**SAUSA300_2377 (Glycerate kinase), Staphylococcus aureus**

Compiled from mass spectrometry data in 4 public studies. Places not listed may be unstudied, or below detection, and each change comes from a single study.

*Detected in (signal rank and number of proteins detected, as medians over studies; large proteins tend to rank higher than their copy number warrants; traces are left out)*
* cultured cells; #1000 of 1900 (2 studies, 940 to 1100)

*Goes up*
* growth on bovine serum vs growth on BHI — Staphylococcus aureus JE2 (MRSA) cultures grown on agar — 2.4× (n=5)

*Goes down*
* 500 µM 2,2-dipyridyl (6 h) vs untreated — Staphylococcus aureus USA300 LAC wild-type cells grown in TSB — 1.6× (n=3)